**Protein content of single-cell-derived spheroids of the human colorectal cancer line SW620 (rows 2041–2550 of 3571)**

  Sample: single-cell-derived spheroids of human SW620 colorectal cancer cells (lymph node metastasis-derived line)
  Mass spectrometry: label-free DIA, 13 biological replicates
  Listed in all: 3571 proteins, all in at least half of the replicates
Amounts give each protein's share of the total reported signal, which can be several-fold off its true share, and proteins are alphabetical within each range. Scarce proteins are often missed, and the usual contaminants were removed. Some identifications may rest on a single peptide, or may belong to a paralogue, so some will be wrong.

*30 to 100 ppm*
gene_name	description
AAMDC	Mth938 domain-containing protein
AARSD1	Alanyl-tRNA editing protein Aarsd1
ABRACL	Costars family protein ABRACL
AK4	Adenylate kinase 4, mitochondrial
ALG13	UDP-N-acetylglucosamine transferase subunit ALG13
AOX1	Aldehyde oxidase
AP1S2	AP-1 complex subunit sigma-2
APBA2	Amyloid-beta A4 precursor protein-binding family A member 2
APP	Amyloid-beta precursor protein
ARFIP2	Arfaptin-2
ARHGEF6	Rho guanine nucleotide exchange factor 6
ARL8B	ADP-ribosylation factor-like protein 8B
ARPP19	cAMP-regulated phosphoprotein 19
ASPSCR1	Tether containing UBX domain for GLUT4
ATF1	Cyclic AMP-dependent transcription factor ATF-1
ATG4B	Cysteine protease ATG4B
ATP6V1H	V-type proton ATPase subunit H
BABAM2	BRISC and BRCA1-A complex member 2
BLOC1S6	Biogenesis of lysosome-related organelles complex 1 subunit 6
BLVRA	Biliverdin reductase A
BPNT2	Golgi-resident adenosine 3',5'-bisphosphate 3'-phosphatase
BUD13	BUD13 homolog
C8orf82	UPF0598 protein C8orf82
C9orf78	Splicing factor C9orf78
CAB39L	Calcium-binding protein 39-like
CAMK2D	Calcium/calmodulin-dependent protein kinase type II subunit delta
CARMIL1	F-actin-uncapping protein LRRC16A
CARS2	Probable cysteine--tRNA ligase, mitochondrial
CC2D1A	Coiled-coil and C2 domain-containing protein 1A
CCDC12	Coiled-coil domain-containing protein 12
CCNB1	G2/mitotic-specific cyclin-B1
CD2AP	CD2-associated protein
CDC73	Parafibromin
CENPV	Centromere protein V
CERS2	Ceramide synthase 2
CES1	Liver carboxylesterase 1
CFAP20	Cilia- and flagella-associated protein 20
CFDP1	Craniofacial development protein 1
CGNL1	Cingulin-like protein 1
CHAMP1	Chromosome alignment-maintaining phosphoprotein 1
CHMP1B	Charged multivesicular body protein 1b
CIAO2A	Cytosolic iron-sulfur assembly component 2A
CMIP	C-Maf-inducing protein
CNOT2	CCR4-NOT transcription complex subunit 2
COIL	Coilin
CPSF3	Cleavage and polyadenylation specificity factor subunit 3
CRNKL1	Crooked neck-like protein 1
CTBP2	C-terminal-binding protein 2
CTNNA2	Catenin alpha-2
CUL4B	Cullin-4B
DBR1	Lariat debranching enzyme
DCUN1D1	DCN1-like protein 1
DDT	D-dopachrome decarboxylase
DDX19A	ATP-dependent RNA helicase DDX19A
DDX28	Probable ATP-dependent RNA helicase DDX28
DNAJC2	DnaJ homolog subfamily C member 2
DOHH	Deoxyhypusine hydroxylase
DPYS	Dihydropyrimidinase
DTX4	E3 ubiquitin-protein ligase DTX4
DYNLT1	Dynein light chain Tctex-type 1
EBNA1BP2	Probable rRNA-processing protein EBP2
EBP	3-beta-hydroxysteroid-Delta(8),Delta(7)-isomerase
ECD	Protein ecdysoneless homolog
ECI2	Enoyl-CoA delta isomerase 2
ELP1	Elongator complex protein 1
EMC1	ER membrane protein complex subunit 1
EML4	Echinoderm microtubule-associated protein-like 4
EPB41L2	Band 4.1-like protein 2
EPHA2	Ephrin type-A receptor 2
EPHX1	Epoxide hydrolase 1
EPS8L3	Epidermal growth factor receptor kinase substrate 8-like protein 3
ERLIN1	Erlin-1
ESRP1	Epithelial splicing regulatory protein 1
ESYT2	Extended synaptotagmin-2
FAHD2A	Oxaloacetate tautomerase FAHD2A, mitochondrial
FAM118B	Protein FAM118B
FAM3C	Protein FAM3C
FLAD1	FAD synthase
FLOT2	Flotillin-2
FRG1	Protein FRG1
GALNT7	N-acetylgalactosaminyltransferase 7
GATAD2A	Transcriptional repressor p66-alpha
GBA1	Lysosomal acid glucosylceramidase
GCLM	Glutamate--cysteine ligase regulatory subunit
GET4	Golgi to ER traffic protein 4 homolog
GINS2	DNA replication complex GINS protein PSF2
GNG5	Guanine nucleotide-binding protein G(I)/G(S)/G(O) subunit gamma-5
GNS	N-acetylglucosamine-6-sulfatase
GPX1	Glutathione peroxidase 1
GTF2E1	General transcription factor IIE subunit 1
GTF3C4	General transcription factor 3C polypeptide 4
HARS2	Histidine--tRNA ligase, mitochondrial
HCCS	Holocytochrome c-type synthase
HGS	Hepatocyte growth factor-regulated tyrosine kinase substrate
HIKESHI	Protein Hikeshi
HMGCL	Hydroxymethylglutaryl-CoA lyase, mitochondrial
HSD17B11	Estradiol 17-beta-dehydrogenase 11
HSP90AB4P	Putative heat shock protein HSP 90-beta 4
HSPA14	Heat shock 70 kDa protein 14
HTRA2	Serine protease HTRA2, mitochondrial
IDH3G	Isocitrate dehydrogenase [NAD] subunit gamma, mitochondrial
IMP3	U3 small nucleolar ribonucleoprotein protein IMP3
INTS2	Integrator complex subunit 2
KEAP1	Kelch-like ECH-associated protein 1
LARP4	La-related protein 4
LCMT2	tRNA wybutosine-synthesizing protein 4
LDAH	Lipid droplet-associated hydrolase
LGMN	Legumain
LIPA	Lysosomal acid lipase/cholesteryl ester hydrolase
LLGL2	LLGL scribble cell polarity complex component 2
LRRC40	Leucine-rich repeat-containing protein 40
LSM14B	Protein LSM14 homolog B
LYPLA2	Acyl-protein thioesterase 2
M6PR	Cation-dependent mannose-6-phosphate receptor
MBNL1	Muscleblind-like protein 1
MCU	Calcium uniporter protein, mitochondrial
MDN1	Midasin
MED15	Mediator of RNA polymerase II transcription subunit 15
MORF4L2	Mortality factor 4-like protein 2
MRPL24	Large ribosomal subunit protein uL24m
MRPL27	Large ribosomal subunit protein bL27m
MRPL37	Large ribosomal subunit protein mL37
MRPL55	Large ribosomal subunit protein mL55
MRPS25	Small ribosomal subunit protein mS25
MRPS31	Small ribosomal subunit protein mS31
MTTP	Microsomal triglyceride transfer protein large subunit
MTX1	Metaxin-1
MVK	Mevalonate kinase
MVP	Major vault protein
MYOF	Myoferlin
NAA15	N-alpha-acetyltransferase 15, NatA auxiliary subunit
NAA40	N-alpha-acetyltransferase 40
NAXD	ATP-dependent (S)-NAD(P)H-hydrate dehydratase
NCOA5	Nuclear receptor coactivator 5
NDUFA12	NADH dehydrogenase [ubiquinone] 1 alpha subcomplex subunit 12
NDUFAB1	Acyl carrier protein, mitochondrial
NDUFB3	NADH dehydrogenase [ubiquinone] 1 beta subcomplex subunit 3
NDUFC2	NADH dehydrogenase [ubiquinone] 1 subunit C2
NELFCD	Negative elongation factor C/D
NHP2	H/ACA ribonucleoprotein complex subunit 2
NIF3L1	NIF3-like protein 1
NIPSNAP3A	Protein NipSnap homolog 3A
NOC4L	Nucleolar complex protein 4 homolog
NPC1	NPC intracellular cholesterol transporter 1
NRAS	GTPase NRas
NRDC	Nardilysin
NSDHL	Sterol-4-alpha-carboxylate 3-dehydrogenase, decarboxylating
NUBP1	Cytosolic Fe-S cluster assembly factor NUBP1
NUDT1	Oxidized purine nucleoside triphosphate hydrolase
NUFIP2	FMR1-interacting protein NUFIP2
OGFR	Opioid growth factor receptor
PAIP1	Polyadenylate-binding protein-interacting protein 1
PCK2	Phosphoenolpyruvate carboxykinase [GTP], mitochondrial
PDCL3	Phosducin-like protein 3
PDK3	[Pyruvate dehydrogenase (acetyl-transferring)] kinase isozyme 3, mitochondrial
PELP1	Proline-, glutamic acid- and leucine-rich protein 1
PEX5	Peroxisomal targeting signal 1 receptor
PFKL	ATP-dependent 6-phosphofructokinase, liver type
PHF6	PHD finger protein 6
PLCG1	1-phosphatidylinositol 4,5-bisphosphate phosphodiesterase gamma-1
PM20D2	Xaa-Arg dipeptidase
PMVK	Phosphomevalonate kinase
POFUT1	GDP-fucose protein O-fucosyltransferase 1
POLD2	DNA polymerase delta subunit 2
POLR2H	DNA-directed RNA polymerases I, II, and III subunit RPABC3
POLRMT	DNA-directed RNA polymerase, mitochondrial
PPIL3	Peptidyl-prolyl cis-trans isomerase-like 3
PPP1R10	Serine/threonine-protein phosphatase 1 regulatory subunit 10
PPP1R12A	Protein phosphatase 1 regulatory subunit 12A
PPP1R2	Protein phosphatase inhibitor 2
PPP6C	Serine/threonine-protein phosphatase 6 catalytic subunit
PRPF3	U4/U6 small nuclear ribonucleoprotein Prp3
PRPF31	U4/U6 small nuclear ribonucleoprotein Prp31
PRPS1	Ribose-phosphate pyrophosphokinase 1
PRTFDC1	Phosphoribosyltransferase domain-containing protein 1
PTCD3	Small ribosomal subunit protein mS39
PTK7	Inactive tyrosine-protein kinase 7
PWP1	Periodic tryptophan protein 1 homolog
PWP2	Periodic tryptophan protein 2 homolog
QNG1	Queuosine 5'-phosphate N-glycosylase/hydrolase
RAB5A	Ras-related protein Rab-5A
RABGGTB	Geranylgeranyl transferase type-2 subunit beta
RAD23A	UV excision repair protein RAD23 homolog A
RANGRF	Ran guanine nucleotide release factor
RB1	Retinoblastoma-associated protein
RBM26	RNA-binding protein 26
RBM6	RNA-binding protein 6
RBMX2	RNA-binding motif protein, X-linked 2
RHOC	Rho-related GTP-binding protein RhoC
RIDA	2-iminobutanoate/2-iminopropanoate deaminase
RNF126	E3 ubiquitin-protein ligase RNF126
SCAF8	SR-related and CTD-associated factor 8
SCFD2	Sec1 family domain-containing protein 2
SEC23A	Protein transport protein Sec23A
SETD3	Actin-histidine N-methyltransferase
SFXN3	Sideroflexin-3
SH3GLB1	Endophilin-B1
SLC12A7	Solute carrier family 12 member 7
SLC25A1	Tricarboxylate transport protein, mitochondrial
SLC25A11	Mitochondrial 2-oxoglutarate/malate carrier protein
SLC25A12	Electrogenic aspartate/glutamate antiporter SLC25A12, mitochondrial
SLX4	Structure-specific endonuclease subunit SLX4
SMARCA4	SWI/SNF-related matrix-associated actin-dependent regulator of chromatin subfamily A member 4
SMARCD2	SWI/SNF-related matrix-associated actin-dependent regulator of chromatin subfamily D member 2
SNRPC	U1 small nuclear ribonucleoprotein C
SNTB2	Beta-2-syntrophin
SNX5	Sorting nexin-5
SPAG9	C-Jun-amino-terminal kinase-interacting protein 4
STK4	Serine/threonine-protein kinase 4
STX7	Syntaxin-7
SUPT5H	Transcription elongation factor SPT5
SYK	Tyrosine-protein kinase SYK
TAB1	TGF-beta-activated kinase 1 and MAP3K7-binding protein 1
TACO1	Translational activator of cytochrome c oxidase 1
TBC1D15	TBC1 domain family member 15
TCOF1	Treacle protein
TFCP2	Alpha-globin transcription factor CP2
TIMM10	Mitochondrial import inner membrane translocase subunit Tim10
TIMM8B	Mitochondrial import inner membrane translocase subunit Tim8 B
TK1	Thymidine kinase, cytosolic
TM9SF2	Transmembrane 9 superfamily member 2
TMX2	Thioredoxin-related transmembrane protein 2
TMX3	Protein disulfide-isomerase TMX3
TNPO3	Transportin-3
TOP2B	DNA topoisomerase 2-beta
TP53	Cellular tumor antigen p53
TP53I3	Quinone oxidoreductase PIG3
TPD52L1	Tumor protein D53
TRIP13	Pachytene checkpoint protein 2 homolog
TRMT11	tRNA (guanine(10)-N(2))-methyltransferase TRMT11
U2SURP	U2 snRNP-associated SURP motif-containing protein
UBA5	Ubiquitin-like modifier-activating enzyme 5
UBE2C	Ubiquitin-conjugating enzyme E2 C
UBE2G2	Ubiquitin-conjugating enzyme E2 G2
UBE2O	(E3-independent) E2 ubiquitin-conjugating enzyme
UBE2S	Ubiquitin-conjugating enzyme E2 S
UBTF	Nucleolar transcription factor 1
UHRF1	E3 ubiquitin-protein ligase UHRF1
UNC45A	Protein unc-45 homolog A
USP10	Ubiquitin carboxyl-terminal hydrolase 10
USP47	Ubiquitin carboxyl-terminal hydrolase 47
WDFY1	WD repeat and FYVE domain-containing protein 1
WDR3	WD repeat-containing protein 3
WDR75	WD repeat-containing protein 75
WRNIP1	ATPase WRNIP1
WTAP	Pre-mRNA-splicing regulator WTAP
XPO5	Exportin-5
XPOT	Exportin-T
YLPM1	YLP motif-containing protein 1
YME1L1	ATP-dependent zinc metalloprotease YME1L1
ZC3H15	Zinc finger CCCH domain-containing protein 15
ZC3HAV1L	Zinc finger CCCH-type antiviral protein 1-like
ZMAT2	Zinc finger matrin-type protein 2
ZNF598	E3 ubiquitin-protein ligase ZNF598
ZNRD2	Protein ZNRD2

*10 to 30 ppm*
symbol	name
ABHD10	Palmitoyl-protein thioesterase ABHD10, mitochondrial
ACOT9	Acyl-coenzyme A thioesterase 9, mitochondrial
ACSS2	Acetyl-coenzyme A synthetase, cytoplasmic
ADD3	Gamma-adducin
AMPD2	AMP deaminase 2
ANAPC16	Anaphase-promoting complex subunit 16
ANAPC4	Anaphase-promoting complex subunit 4
ANKFY1	Rabankyrin-5
ANKRD17	Ankyrin repeat domain-containing protein 17
AP2S1	AP-2 complex subunit sigma
AP3M1	AP-3 complex subunit mu-1
AQR	RNA helicase aquarius
ARFGAP1	ADP-ribosylation factor GTPase-activating protein 1
ARHGEF2	Rho guanine nucleotide exchange factor 2
ARL2	ADP-ribosylation factor-like protein 2
ARL6IP1	ADP-ribosylation factor-like protein 6-interacting protein 1
ARRB1	Beta-arrestin-1
ATL2	Atlastin-2
ATM	Serine-protein kinase ATM
ATP13A1	Endoplasmic reticulum transmembrane helix translocase
ATP2B1	Plasma membrane calcium-transporting ATPase 1
ATRX	Transcriptional regulator ATRX
AUP1	Lipid droplet-regulating VLDL assembly factor AUP1
AURKA	Aurora kinase A
BAZ1B	Tyrosine-protein kinase BAZ1B
BCKDHB	2-oxoisovalerate dehydrogenase subunit beta, mitochondrial
BRAT1	Integrator complex assembly factor BRAT1
BROX	BRO1 domain-containing protein BROX
BTAF1	TATA-binding protein-associated factor 172
BUD31	Protein BUD31 homolog
C2CD5	C2 domain-containing protein 5
CASK	Peripheral plasma membrane protein CASK
CCDC134	Coiled-coil domain-containing protein 134
CD44	CD44 antigen
CDCP1	CUB domain-containing protein 1
CDK2	Cyclin-dependent kinase 2
CELF1	CUGBP Elav-like family member 1
CFAP298	Cilia- and flagella-associated protein 298
CGGBP1	CGG triplet repeat-binding protein 1
CHMP2B	Charged multivesicular body protein 2b
CLASP1	CLIP-associating protein 1
CLIC4	Chloride intracellular channel protein 4
CLP1	Polyribonucleotide 5'-hydroxyl-kinase Clp1
CMAS	N-acylneuraminate cytidylyltransferase
CNOT9	CCR4-NOT transcription complex subunit 9
COA7	Cytochrome c oxidase assembly factor 7
COG4	Conserved oligomeric Golgi complex subunit 4
COMMD3	COMM domain-containing protein 3
COPS7A	COP9 signalosome complex subunit 7a
CORO1A	Coronin-1A
COX7B	Cytochrome c oxidase subunit 7B, mitochondrial
CPSF2	Cleavage and polyadenylation specificity factor subunit 2
CPT2	Carnitine O-palmitoyltransferase 2, mitochondrial
CSTF2T	Cleavage stimulation factor subunit 2 tau variant
CWC15	Spliceosome-associated protein CWC15 homolog
DCXR	L-xylulose reductase
DERA	Deoxyribose-phosphate aldolase
DHCR24	Delta(24)-sterol reductase
DHX36	ATP-dependent DNA/RNA helicase DHX36
DHX40	Probable ATP-dependent RNA helicase DHX40
DLG3	Disks large homolog 3
DMAC2L	ATP synthase subunit s, mitochondrial
DNPEP	Aspartyl aminopeptidase
DNPH1	5-hydroxymethyl-dUMP N-hydrolase
E2F4	Transcription factor E2F4
EDC3	Enhancer of mRNA-decapping protein 3
EEF1A2	Elongation factor 1-alpha 2
EI24	Etoposide-induced protein 2.4 homolog
EIF1B	Eukaryotic translation initiation factor 1b
EIF4E2	Eukaryotic translation initiation factor 4E type 2
EPB41	Protein 4.1
ERCC2	General transcription and DNA repair factor IIH helicase subunit XPD
ESF1	ESF1 homolog
ETNK1	Ethanolamine kinase 1
EXOSC2	Exosome complex component RRP4
FAF1	FAS-associated factor 1
FANCI	Fanconi anemia group I protein
FKBP5	Peptidyl-prolyl cis-trans isomerase FKBP5
GEMIN6	Gem-associated protein 6
GHDC	GH3 domain-containing protein
GIT1	ARF GTPase-activating protein GIT1
GNA11	Guanine nucleotide-binding protein subunit alpha-11
GNA13	Guanine nucleotide-binding protein subunit alpha-13
GNG12	Guanine nucleotide-binding protein G(I)/G(S)/G(O) subunit gamma-12
GNG4	Guanine nucleotide-binding protein G(I)/G(S)/G(O) subunit gamma-4
GNL1	Guanine nucleotide-binding protein-like 1
GOLGA7	Golgin subfamily A member 7
GOLPH3	Golgi phosphoprotein 3
GSTT1	Glutathione S-transferase theta-1
GTF2F1	General transcription factor IIF subunit 1
HDAC1	Histone deacetylase 1
HIP1	Huntingtin-interacting protein 1
HPDL	4-hydroxyphenylpyruvate dioxygenase-like protein
HTATIP2	Protein HTATIP2
IGF2BP2	Insulin-like growth factor 2 mRNA-binding protein 2
IMPDH1	Inosine-5'-monophosphate dehydrogenase 1
INTS13	Integrator complex subunit 13
IPO11	Importin-11
ISOC2	Isochorismatase domain-containing protein 2
IWS1	Protein IWS1 homolog
JMJD6	Bifunctional arginine demethylase and lysyl-hydroxylase JMJD6
KIF2C	Kinesin-like protein KIF2C
KIF4A	Chromosome-associated kinesin KIF4A
KIFBP	KIF-binding protein
KLC2	Kinesin light chain 2
KPNA4	Importin subunit alpha-3
KRR1	KRR1 small subunit processome component homolog
LACTB2	Endoribonuclease LACTB2
LAMTOR5	Ragulator complex protein LAMTOR5
LANCL1	Glutathione S-transferase LANCL1
LEO1	RNA polymerase-associated protein LEO1
LIG1	DNA ligase 1
LNPEP	Leucyl-cystinyl aminopeptidase
LRRK1	Leucine-rich repeat serine/threonine-protein kinase 1
LSR	Lipolysis-stimulated lipoprotein receptor
LUC7L	Putative RNA-binding protein Luc7-like 1
MAK16	Protein MAK16 homolog
MAP1B	Microtubule-associated protein 1B
MED10	Mediator of RNA polymerase II transcription subunit 10
MEPCE	7SK snRNA methylphosphate capping enzyme
MFSD10	Major facilitator superfamily domain-containing protein 10
MME	Neprilysin
MOB4	MOB-like protein phocein
MORF4L1	Mortality factor 4-like protein 1
MPI	Mannose-6-phosphate isomerase
MRPL14	Large ribosomal subunit protein uL14m
MRPL2	Large ribosomal subunit protein uL2m
MRPL41	Large ribosomal subunit protein mL41
MRPL43	Large ribosomal subunit protein mL43
MRPS34	Small ribosomal subunit protein mS34
MVD	Diphosphomevalonate decarboxylase
MYO1E	Unconventional myosin-Ie
MYO6	Unconventional myosin-VI
NAA25	N-alpha-acetyltransferase 25, NatB auxiliary subunit
NCDN	Neurochondrin
NCKAP1	Nck-associated protein 1
NFU1	NFU1 iron-sulfur cluster scaffold homolog, mitochondrial
NKRF	NF-kappa-B-repressing factor
NOA1	Nitric oxide-associated protein 1
NOC3L	Nucleolar complex protein 3 homolog
NOL11	Nucleolar protein 11
NOMO3/NOMO2	BOS complex subunit NOMO3
NOP16	Nucleolar protein 16
NOP9	Nucleolar protein 9
NOTUM	Palmitoleoyl-protein carboxylesterase NOTUM
NRBF2	Nuclear receptor-binding factor 2
NSA2	Ribosome biogenesis protein NSA2 homolog
NUDCD1	NudC domain-containing protein 1
NUDT3	Diphosphoinositol polyphosphate phosphohydrolase 1
NUP54	Nucleoporin p54
NXF1	Nuclear RNA export factor 1
OSBPL9	Oxysterol-binding protein-related protein 9
OTULIN	Ubiquitin thioesterase otulin
PACSIN3	Protein kinase C and casein kinase substrate in neurons protein 3
PALD1	Paladin
PAM16	Mitochondrial import inner membrane translocase subunit TIM16
PATJ	InaD-like protein
PCLAF	PCNA-associated factor
PCM1	Pericentriolar material 1 protein
PCYOX1	Prenylcysteine oxidase 1
PDCD4	Programmed cell death protein 4
PDLIM1	PDZ and LIM domain protein 1
PEA15	Astrocytic phosphoprotein PEA-15
PEX14	Peroxisomal membrane protein PEX14
PHAX	Phosphorylated adapter RNA export protein
PHF5A	PHD finger-like domain-containing protein 5A
PIH1D1	PIH1 domain-containing protein 1
PLBD2	Putative phospholipase B-like 2
PLD3	5'-3' exonuclease PLD3
PML	Protein PML
POGLUT3	Protein O-glucosyltransferase 3
POLR2G	DNA-directed RNA polymerase II subunit RPB7
PPCS	Phosphopantothenate--cysteine ligase
PPFIA1	Liprin-alpha-1
PPIL4	Peptidyl-prolyl cis-trans isomerase-like 4
PPP3R1	Calcineurin subunit B type 1
PPP4R3A	Serine/threonine-protein phosphatase 4 regulatory subunit 3A
PRAF2	PRA1 family protein 2
PRCP	Lysosomal Pro-X carboxypeptidase
PSMD10	26S proteasome non-ATPase regulatory subunit 10
PSMG3	Proteasome assembly chaperone 3
PTGES2	Prostaglandin E synthase 2
PTPN6	Tyrosine-protein phosphatase non-receptor type 6
PTRH2	Peptidyl-tRNA hydrolase 2, mitochondrial
PUM3	Pumilio homolog 3
PURA	Transcriptional activator protein Pur-alpha
PYCR2	Pyrroline-5-carboxylate reductase 2
QPRT	Nicotinate-nucleotide pyrophosphorylase [carboxylating]
QTRT2	Queuine tRNA-ribosyltransferase accessory subunit 2
RAVER1	Ribonucleoprotein PTB-binding 1
RBM12B	RNA-binding protein 12B
RBM28	RNA-binding protein 28
RBP1	Retinol-binding protein 1
REEP6	Receptor expression-enhancing protein 6
REXO2	Oligoribonuclease, mitochondrial
RHEB	GTP-binding protein Rheb
RMDN1	Regulator of microtubule dynamics protein 1
RPE	Ribulose-phosphate 3-epimerase
RRP12	RRP12-like protein
RRP1B	Ribosomal RNA processing protein 1 homolog B
SCARB1	Scavenger receptor class B member 1
SCRIB	Protein scribble homolog
SCYL1	N-terminal kinase-like protein
SEC61A1	Protein transport protein Sec61 subunit alpha isoform 1
SEPTIN8	Septin-8
SH3KBP1	SH3 domain-containing kinase-binding protein 1
SIGMAR1	Sigma non-opioid intracellular receptor 1
SLC38A2	Sodium-coupled neutral amino acid symporter 2
SMAP1	Stromal membrane-associated protein 1
SMCHD1	Structural maintenance of chromosomes flexible hinge domain-containing protein 1
SNAP23	Synaptosomal-associated protein 23
SORL1	Sortilin-related receptor
SPAG7	Sperm-associated antigen 7
SQSTM1	Sequestosome-1
SRPK1	SRSF protein kinase 1
STRN	Striatin
STT3B	Dolichyl-diphosphooligosaccharide--protein glycosyltransferase subunit STT3B
STX5	Syntaxin-5
STX8	Syntaxin-8
SYMPK	Symplekin
TACC3	Transforming acidic coiled-coil-containing protein 3
TBCE	Tubulin-specific chaperone E
TBL3	Transducin beta-like protein 3
TERF2	Telomeric repeat-binding factor 2
TESC	Calcineurin B homologous protein 3
TEX10	Testis-expressed protein 10
TFB1M	Dimethyladenosine transferase 1, mitochondrial
TFB2M	Dimethyladenosine transferase 2, mitochondrial
TGOLN2	Trans-Golgi network integral membrane protein 2
THUMPD1	THUMP domain-containing protein 1
TIGAR	Fructose-2,6-bisphosphatase TIGAR
TJP1	Tight junction protein 1
TLE5	TLE family member 5
TMT1A	Thiol S-methyltransferase TMT1A
TOMM7	Mitochondrial import receptor subunit TOM7 homolog
TRIP12	E3 ubiquitin-protein ligase TRIP12
TUBGCP2	Gamma-tubulin complex component 2
TXLNG	Gamma-taxilin
TXNDC9	Thioredoxin domain-containing protein 9
TXNRD2	Thioredoxin reductase 2, mitochondrial
UBAC2	Ubiquitin-associated domain-containing protein 2
UBE2G1	Ubiquitin-conjugating enzyme E2 G1
UQCR11	Cytochrome b-c1 complex subunit 10
USH1C	Harmonin
USP24	Ubiquitin carboxyl-terminal hydrolase 24
UTP4	U3 small nucleolar RNA-associated protein 4 homolog
VMP1	Vacuole membrane protein 1
VPS36	Vacuolar protein-sorting-associated protein 36
VRK1	Serine/threonine-protein kinase VRK1
WASHC2A	WASH complex subunit 2A
WBP11	WW domain-binding protein 11
WDR26	WD repeat-containing protein 26
WDR5	WD repeat-containing protein 5
XAB2	Pre-mRNA-splicing factor SYF1
YAP1	Transcriptional coactivator YAP1